== Small intestine metabolites in mice fed a cysteine-rich versus control diet ==

Adult male and female mice ate a cysteine-rich purified diet or a matched purified control diet for 6 to 8 weeks. Whole small intestine was then extracted in cold methanol, and a targeted panel of polar metabolites was measured by hydrophilic-interaction LC-MS. Cysteine is a building block of glutathione and of coenzyme A. The study proposes that epithelial CoA made from dietary cysteine expands IL-22-producing intraepithelial CD8 T cells, which support intestinal stem cells.

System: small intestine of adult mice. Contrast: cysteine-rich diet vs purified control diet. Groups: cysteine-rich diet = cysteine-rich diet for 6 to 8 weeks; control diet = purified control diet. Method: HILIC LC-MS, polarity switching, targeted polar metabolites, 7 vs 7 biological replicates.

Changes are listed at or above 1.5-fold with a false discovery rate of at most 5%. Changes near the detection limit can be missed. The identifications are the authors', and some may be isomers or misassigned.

Of 35 compounds tested, 24 were higher and none lower in “cysteine-rich diet” than in “control diet”.

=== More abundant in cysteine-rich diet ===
name,fold change,same direction in
Cystine,11-fold,7/7
Glucose,5.7-fold,7/7
Glucosamine,5.3-fold,6/7
Cysteine,5.1-fold,7/7
Fructose,4.4-fold,7/7
gamma-Glutamylcysteine,3.9-fold,7/7
NADPH,3.9-fold,6/7
Sorbitol,3.8-fold,7/7
Malonyl-CoA,3.2-fold,7/7
NADH,2.6-fold,7/7
6-Phosphogluconic acid,2.5-fold,7/7
Glutamine,2.3-fold,7/7
Dihydroxyacetone phosphate,2.1-fold,7/7
"Fructose 1,6-bisphosphate",1.9-fold,7/7
CoA,1.7-fold,7/7
Hexose phosphate,1.6-fold,6/7
Isobutyryl-CoA,1.6-fold,6/7
Glutathione,1.6-fold,7/7
Proline,1.6-fold,6/7
Propionyl-CoA,1.6-fold,6/7
Acetyl-CoA,1.5-fold,7/7
Lysine,1.5-fold,5/7
Methionine,1.5-fold,6/7
GTP,1.5-fold,6/7

Cystine rises most, and cysteine and gamma-glutamylcysteine rise strongly, as expected from the extra dietary cysteine. CoA, acetyl-CoA, malonyl-CoA and glutathione rise more modestly. Glucose, fructose, sorbitol and glucosamine also rise several-fold, which may partly reflect other differences between the two diet formulations and not cysteine alone.